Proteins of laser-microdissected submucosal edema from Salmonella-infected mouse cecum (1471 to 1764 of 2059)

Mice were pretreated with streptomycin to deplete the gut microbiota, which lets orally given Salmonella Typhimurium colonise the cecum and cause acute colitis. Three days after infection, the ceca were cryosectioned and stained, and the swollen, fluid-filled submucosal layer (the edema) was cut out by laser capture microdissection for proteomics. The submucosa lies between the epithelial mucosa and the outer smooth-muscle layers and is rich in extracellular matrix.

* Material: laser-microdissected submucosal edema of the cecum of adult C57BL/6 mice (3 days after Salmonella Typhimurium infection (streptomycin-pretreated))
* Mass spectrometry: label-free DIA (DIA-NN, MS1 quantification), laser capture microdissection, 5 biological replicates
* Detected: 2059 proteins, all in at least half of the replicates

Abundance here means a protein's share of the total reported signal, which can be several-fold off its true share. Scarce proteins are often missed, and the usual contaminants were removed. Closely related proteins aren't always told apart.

Gene,Name,Abundance (ppm)
Casp1,Caspase-1,36
Tnpo1,Transportin-1,36
Lap3,Cytosol aminopeptidase,36
Vps36,Vacuolar protein-sorting-associated protein 36,36
Sec16a,Protein transport protein Sec16A,36
Rbm3,RNA-binding protein 3,36
Cdv3,Protein CDV3,36
Timm8a1,Mitochondrial import inner membrane translocase subunit Tim8 A,36
Sec23a,Protein transport protein Sec23A,36
Dctn1,Dynactin subunit 1,36
Orm1,Alpha-1-acid glycoprotein 1,36
Rhot1,Mitochondrial Rho GTPase 1,36
Rbm17,Splicing factor 45,36
Pml,Protein PML,36
Rab11fip5,Rab11 family-interacting protein 5,36
Fnbp1,Formin-binding protein 1,36
Fmnl1,Formin-like protein 1,36
Vps16,Vacuolar protein sorting-associated protein 16 homolog,36
Eif3g,Eukaryotic translation initiation factor 3 subunit G,36
Dnajb1,DnaJ homolog subfamily B member 1,35
Ik,Protein Red,35
Rock2,Rho-associated protein kinase 2,35
Cad,Multifunctional protein CAD,35
Sf3a3,Splicing factor 3A subunit 3,35
Psmc4,26S proteasome regulatory subunit 6B,35
Pdhx,"Pyruvate dehydrogenase protein X component, mitochondrial",35
Farsa,Phenylalanine--tRNA ligase alpha subunit,35
M6pr,Cation-dependent mannose-6-phosphate receptor,35
Strap,Serine-threonine kinase receptor-associated protein,35
Ak2,"Adenylate kinase 2, mitochondrial",35
Mrpl13,Large ribosomal subunit protein uL13m,35
Ap1m1,AP-1 complex subunit mu-1,35
Thrap3,Thyroid hormone receptor-associated protein 3,34
Rp2,Protein XRP2,34
Serpinb1a,Leukocyte elastase inhibitor A,34
Mtarc2,Mitochondrial amidoxime reducing component 2,34
Rbfox2,RNA binding protein fox-1 homolog 2,34
Ints6,Integrator complex subunit 6,34
Magt1,Dolichyl-diphosphooligosaccharide--protein glycosyltransferase subunit MAGT1,34
Zdhhc5,Palmitoyltransferase ZDHHC5,34
Hk3,Hexokinase-3,34
Abi3bp,ABI family member 3-binding protein,34
Wnk1,Serine/threonine-protein kinase WNK1,34
Cndp2,Cytosolic non-specific dipeptidase,34
Sart1,U4/U6.U5 tri-snRNP-associated protein 1,33
Rbms1,"RNA-binding motif, single-stranded-interacting protein 1",33
Eif5,Eukaryotic translation initiation factor 5,33
Uba1,Ubiquitin-like modifier-activating enzyme 1,33
Aldh3a2,Aldehyde dehydrogenase family 3 member A2,33
Slc25a20,Mitochondrial carnitine/acylcarnitine carrier protein,33
Ppid,Peptidyl-prolyl cis-trans isomerase D,33
Ltbp1,Latent-transforming growth factor beta-binding protein 1,33
Cbr1,Carbonyl reductase [NADPH] 1,33
Eif1/Eif1b,Eukaryotic translation initiation factor 1,33
Dsc2,Desmocollin-2,33
Mcm4,DNA replication licensing factor MCM4,33
Diaph1,Protein diaphanous homolog 1,33
Padi4,Protein-arginine deiminase type-4,33
Rcc1,Regulator of chromosome condensation,32
Cd55,"Complement decay-accelerating factor, GPI-anchored",32
Mfge8,Lactadherin,32
Mthfd1,"C-1-tetrahydrofolate synthase, cytoplasmic",32
Cbx1,Chromobox protein homolog 1,32
Znf326,DBIRD complex subunit ZNF326,32
Rrs1,Ribosome biogenesis regulatory protein homolog,32
Fkbp15,FK506-binding protein 15,32
Ipo5,Importin-5,32
Mki67,Proliferation marker protein Ki-67,32
Rad21,Double-strand-break repair protein rad21 homolog,32
Rras,Ras-related protein R-Ras,32
Serpinb6,Serpin B6,32
Chmp2a,Charged multivesicular body protein 2a,32
Pla2g7,Platelet-activating factor acetylhydrolase,32
Slain2,SLAIN motif-containing protein 2,32
Huwe1,E3 ubiquitin-protein ligase HUWE1,32
Metap2,Methionine aminopeptidase 2,31
Tomm34,Mitochondrial import receptor subunit TOM34,31
Gphn,Gephyrin,31
Hmcn2,Hemicentin-2,31
Eci2,Enoyl-CoA delta isomerase 2,31
Rufy1,RUN and FYVE domain-containing protein 1,31
Clca3b,Chloride channel accessory 3B,31
Pfdn2,Prefoldin subunit 2,31
Rcc2,Protein RCC2,31
Cavin2,Caveolae-associated protein 2,30
Ctss,Cathepsin S,30
Trip12,E3 ubiquitin-protein ligase TRIP12,30
Nars1,"Asparagine--tRNA ligase, cytoplasmic",30
Was,Actin nucleation-promoting factor WAS,30
Gsr,"Glutathione reductase, mitochondrial",30
Eif2ak2,"Interferon-induced, double-stranded RNA-activated protein kinase",30
Tubb2b,Tubulin beta-2B chain,30
Prpf3,U4/U6 small nuclear ribonucleoprotein Prp3,30
Htatip2,Protein HTATIP2,30
Ubl3,Ubiquitin-like protein 3,30
Camp,Cathelicidin antimicrobial peptide,30
H2ac20/Hist2h2aa1,Histone H2A type 2-C,30
S100a4,Protein S100-A4,30
Bag2,BAG family molecular chaperone regulator 2,30
Calhm6,Calcium homeostasis modulator protein 6,30
Sec24d,"Sec24-related gene family, member D (S. cerevisiae)",30
Exoc7,Exocyst complex component 7,30
Ly6c1/Ly6c2,Lymphocyte antigen 6C1,30
Timm13,Mitochondrial import inner membrane translocase subunit Tim13,30
Fasn,Fatty acid synthase,30
Sptbn4,Spectrin beta chain,30
Msh2,DNA mismatch repair protein Msh2,30
Eif3l,Eukaryotic translation initiation factor 3 subunit L,30
Itga3,Integrin alpha-3,29
Ndufv1,"NADH dehydrogenase [ubiquinone] flavoprotein 1, mitochondrial",29
Ganab,Neutral alpha-glucosidase AB,29
Mxra8,Matrix remodeling-associated protein 8,29
Srp72,Signal recognition particle subunit SRP72,29
Heph,Hephaestin,29
Pcolce,Procollagen C-endopeptidase enhancer 1,29
Zc3h11a,Zinc finger CCCH domain-containing protein 11A,29
Ca1,Carbonic anhydrase 1,29
Nup35,Nucleoporin NUP35,29
Stub1,E3 ubiquitin-protein ligase CHIP,29
Ank2,Ankyrin-2,29
Sel1l,Protein sel-1 homolog 1,29
Ighv1-47,Immunoglobulin heavy variable 1-47,29
Serpina1e,Alpha-1-antitrypsin 1-5,29
Gnas,Guanine nucleotide-binding protein G(s) subunit alpha isoforms short,29
Golga3,Golgin subfamily A member 3,29
Ptk2,Focal adhesion kinase 1,29
Aars1,"Alanine--tRNA ligase, cytoplasmic",28
Rap2c,Ras-related protein Rap-2c,28
Cotl1,Coactosin-like protein,28
Gba1,Lysosomal acid glucosylceramidase,28
Psmb2,Proteasome subunit beta type-2,28
Grk2,Beta-adrenergic receptor kinase 1,28
Auh,"Methylglutaconyl-CoA hydratase, mitochondrial",28
Rai14,Ankycorbin,28
Adss2,Adenylosuccinate synthetase isozyme 2,28
Nup210,Nuclear pore membrane glycoprotein 210,28
Pak2,Serine/threonine-protein kinase PAK 2,28
Psip1,PC4 and SFRS1-interacting protein,28
Dhrs7b,Dehydrogenase/reductase SDR family member 7B,28
Lrrfip2,Leucine-rich repeat flightless-interacting protein 2,28
Nipsnap3b,Protein NipSnap homolog 3B,28
Nrp1,Neuropilin-1,28
Mrps21,Small ribosomal subunit protein bS21m,28
Ptpn1,Tyrosine-protein phosphatase non-receptor type 1,28
Ifit1,Antiviral innate immune response effector IFIT1,28
Prpf8,Pre-mRNA-processing-splicing factor 8,28
Fam177a1,Protein FAM177A1,28
Myh10,Myosin-10,27
Itm2b,Integral membrane protein 2B,27
Luzp1,Leucine zipper protein 1,27
Ncor1,Nuclear receptor corepressor 1,27
Gpx4,Phospholipid hydroperoxide glutathione peroxidase GPX4,27
Cdhr2,Cadherin-related family member 2,27
Bst1,ADP-ribosyl cyclase/cyclic ADP-ribose hydrolase 2,27
Bin2,Bridging integrator 2,27
Srrt,Serrate RNA effector molecule homolog,27
Arhgap1,Rho GTPase-activating protein 1,27
Ndufa10,"NADH dehydrogenase [ubiquinone] 1 alpha subcomplex subunit 10, mitochondrial",27
Ndufs4,"NADH dehydrogenase [ubiquinone] iron-sulfur protein 4, mitochondrial",27
Prpf31,U4/U6 small nuclear ribonucleoprotein Prp31,27
Col15a1,Collagen alpha-1(XV) chain,27
Nufip2,FMR1-interacting protein NUFIP2,27
Prkar1a,cAMP-dependent protein kinase type I-alpha regulatory subunit,27
Psmd11,26S proteasome non-ATPase regulatory subunit 11,27
Hadh,"Hydroxyacyl-coenzyme A dehydrogenase, mitochondrial",27
Ppp1r21,Protein phosphatase 1 regulatory subunit 21,27
Snx6,Sorting nexin-6,27
Ahctf1,Protein ELYS,27
Clip2,CAP-Gly domain-containing linker protein 2,27
Ppfibp1,Liprin-beta-1,27
Acad9,"Complex I assembly factor ACAD9, mitochondrial",27
Stam2,Signal transducing adapter molecule 2,26
Dync1li2,Cytoplasmic dynein 1 light intermediate chain 2,26
Hibadh,"3-hydroxyisobutyrate dehydrogenase, mitochondrial",26
Iars1,"Isoleucine--tRNA ligase, cytoplasmic",26
Lars1,"Leucine--tRNA ligase, cytoplasmic",26
Tmx1,Thioredoxin-related transmembrane protein 1,26
Nup88,Nuclear pore complex protein Nup88,26
Apol9a,Apol9a protein,26
Steap4,Metalloreductase STEAP4,26
Serpinb5,Serpin B5,26
F13b,Coagulation factor XIII B chain,26
Daam1,Disheveled-associated activator of morphogenesis 1,26
Supt6h,Transcription elongation factor SPT6,26
Glyr1,Cytokine-like nuclear factor N-PAC,26
Cpsf3,Cleavage and polyadenylation specificity factor subunit 3,26
Kif1c/Kif1b,Kinesin-like protein KIF1C,26
Heatr1,HEAT repeat-containing protein 1,26
Vwa1,von Willebrand factor A domain-containing protein 1,26
Adgre5,Adhesion G protein-coupled receptor E5,26
Banf1,Barrier-to-autointegration factor,26
Tmem214,Transmembrane protein 214,26
Sec62,Translocation protein SEC62,26
Larp4,La-related protein 4,25
Lama2,Laminin subunit alpha-2,25
Tom1,Target of Myb1 membrane trafficking protein,25
Mia2,Melanoma inhibitory activity protein 2,25
Uap1l1,UDP-N-acetylhexosamine pyrophosphorylase-like protein 1,25
Me1,NADP-dependent malic enzyme,25
Cenpv,Centromere protein V,25
Bclaf1,Bcl-2-associated transcription factor 1,25
Strn,Striatin,25
Parp1,Poly [ADP-ribose] polymerase 1,25
Dnaja3,"DnaJ homolog subfamily A member 3, mitochondrial",25
Gtf2f2,General transcription factor IIF subunit 2,24
Purb,Transcriptional regulator protein Pur-beta,24
Brk1,Protein BRICK1,24
St13,Hsc70-interacting protein,24
Bop1,Ribosome biogenesis protein BOP1,24
Ranbp2,E3 SUMO-protein ligase RanBP2,24
Arfip1,Arfaptin-1,24
Dab2,Disabled homolog 2,24
Cttn,Src substrate cortactin,24
Rad23b,UV excision repair protein RAD23 homolog B,24
Gm4951,Interferon-gamma-inducible GTPase Ifgga2 protein,24
Odr4,Protein odr-4 homolog,24
Niban1,Protein Niban 1,24
D17h6s53e,Uncharacterized protein C6orf47 homolog,24
Cryzl1,Quinone oxidoreductase-like protein 1,24
Usp4,Ubiquitin carboxyl-terminal hydrolase 4,24
Fermt2,Fermitin family homolog 2,24
Myo15b,Myosin XVB,24
Taok3,Serine/threonine-protein kinase TAO3,24
Dpm1,Dolichol-phosphate mannosyltransferase subunit 1,24
Cd274,Programmed cell death 1 ligand 1,24
Psmb3,Proteasome subunit beta type-3,23
Efhd2,EF-hand domain-containing protein D2,23
Got1,"Aspartate aminotransferase, cytoplasmic",23
Afdn,Afadin,23
Psmd9,26S proteasome non-ATPase regulatory subunit 9,23
Rab9a,Ras-related protein Rab-9A,23
Sh3kbp1,SH3 domain-containing kinase-binding protein 1,23
Igf2bp2,Insulin-like growth factor 2 mRNA-binding protein 2,23
Orm2/Orm1,Alpha-1-acid glycoprotein 2,23
Gda,Guanine deaminase,23
Gmds,"GDP-mannose 4,6 dehydratase",23
C1s1,Complement C1s-1 subcomponent,23
Ptpn11,Tyrosine-protein phosphatase non-receptor type 11,23
Safb/Safb2,Scaffold attachment factor B1,23
Nup153,Nuclear pore complex protein Nup153,23
Igbp1,Immunoglobulin-binding protein 1,23
Eps15l1,Epidermal growth factor receptor substrate 15-like 1,23
Plpp3,Phospholipid phosphatase 3,23
Hectd1,E3 ubiquitin-protein ligase HECTD1,23
Mrc2,C-type mannose receptor 2,22
Svil,Supervillin,22
Grn,Progranulin,22
Eef1e1,Eukaryotic translation elongation factor 1 epsilon-1,22
Dhx58,ATP-dependent RNA helicase DHX58,22
Ppl,Periplakin,22
Grem1,Gremlin-1,22
Seh1l,Nucleoporin SEH1,22
Acox1,Peroxisomal acyl-coenzyme A oxidase 1,22
Bnip1,Vesicle transport protein SEC20,22
Camk2d,Calcium/calmodulin-dependent protein kinase type II subunit delta,22
Ubap2,Ubiquitin-associated protein 2,22
Aak1,AP2-associated protein kinase 1,22
Ubap2l,Ubiquitin-associated protein 2-like,22
Hsd17b8,(3R)-3-hydroxyacyl-CoA dehydrogenase,22
Dkc1,H/ACA ribonucleoprotein complex subunit DKC1,22
Eln,Elastin,22
Akap8,A-kinase anchor protein 8,22
Ube2g2,Ubiquitin-conjugating enzyme E2 G2,22
Oat,"Ornithine aminotransferase, mitochondrial",21
Pi4k2a,Phosphatidylinositol 4-kinase type 2-alpha,21
Mgp,Matrix Gla protein,21
Aldh1a1,Aldehyde dehydrogenase 1A1,21
Ahsa1,Activator of 90 kDa heat shock protein ATPase homolog 1,21
Fbln5,Fibulin-5,21
Ssrp1,FACT complex subunit SSRP1,21
Psmd4,26S proteasome non-ATPase regulatory subunit 4,21
Vta1,Vacuolar protein sorting-associated protein VTA1 homolog,21
Ftsj3,pre-rRNA 2'-O-ribose RNA methyltransferase FTSJ3,21
Sltm,SAFB-like transcription modulator,21
Dnajc7,DnaJ homolog subfamily C member 7,21
Mprip,Myosin phosphatase Rho-interacting protein,21
Lclat1,Lysocardiolipin acyltransferase 1,21
Pcna,Proliferating cell nuclear antigen,21
Chtop,Chromatin target of PRMT1 protein,21
Glo1,Lactoylglutathione lyase,21
Nucks1,Nuclear ubiquitous casein and cyclin-dependent kinase substrate 1,21
Sncg,Gamma-synuclein,21
Smu1,WD40 repeat-containing protein SMU1,21
Dera,Deoxyribose-phosphate aldolase,21
Arhgdib,Rho GDP-dissociation inhibitor 2,21
Strn4,Striatin-4,21
Yme1l1,ATP-dependent zinc metalloprotease YME1L1,21
Pck2,"Phosphoenolpyruvate carboxykinase [GTP], mitochondrial",21
Ndufv2,"NADH dehydrogenase [ubiquinone] flavoprotein 2, mitochondrial",21
Nolc1,Nucleolar and coiled-body phosphoprotein 1,21
Itsn1,Intersectin-1,20
Adgre1,Adhesion G protein-coupled receptor E1,20
Usp19,Ubiquitin carboxyl-terminal hydrolase 19,20
S100a6,Protein S100-A6,20